# Chaetomium thermophilum Putative mitochondrial 40s ribosomal protein (CTHT_0014780)

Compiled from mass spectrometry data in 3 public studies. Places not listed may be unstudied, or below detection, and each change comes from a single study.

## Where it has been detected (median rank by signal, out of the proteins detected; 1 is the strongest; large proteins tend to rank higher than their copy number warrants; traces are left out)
  cultured cells: rank 1900 of 5000 (1 study)
  mycelium: rank 2200 of 3700 (1 study)

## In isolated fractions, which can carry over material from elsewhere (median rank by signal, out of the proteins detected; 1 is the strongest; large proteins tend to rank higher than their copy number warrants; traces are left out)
  cultured cells, high-molecular-weight SEC fractions: rank 700 of 3000 (1 study)